SAMD4B, PI-PLC Y-box domain-containing protein in Gallus gallus [A0A1D5P129]

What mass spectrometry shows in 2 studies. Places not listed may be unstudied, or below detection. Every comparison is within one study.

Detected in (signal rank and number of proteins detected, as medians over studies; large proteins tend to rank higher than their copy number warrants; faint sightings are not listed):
• midbrain | no. 3100 of 5800 (1 study)
• chondrogenic micromass culture | no. 3600 of 5900 (1 study)

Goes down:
• day 15 vs day 1 of chondrogenic culture — chondrogenic micromass cultures from chicken embryonic limb bud chondroprogenitor cells — quantified only in Day 1 (n=3)
• day 6 vs day 1 of chondrogenic culture — chondrogenic micromass cultures from chicken embryonic limb bud chondroprogenitor cells — quantified only in Day 1 (n=3)